## Caenorhabditis elegans CELE_T22H9.1 rRNA biogenesis protein RRP36 [Q8MNX1]

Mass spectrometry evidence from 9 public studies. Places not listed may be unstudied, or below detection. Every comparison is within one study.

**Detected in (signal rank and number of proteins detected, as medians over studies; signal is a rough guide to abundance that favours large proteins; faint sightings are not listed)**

* young adult: rank 1800 of 5400 (1 study)
* gonad: rank 1300 of 2700 (1 study)
* whole body: rank 3000 of 5100 (3 studies, 2800 to 3300)
* whole animal: rank 3300 of 5500 (2 studies, 2600 to 4000)
* whole organism: rank 3100 of 4800 (2 studies, 2700 to 3500)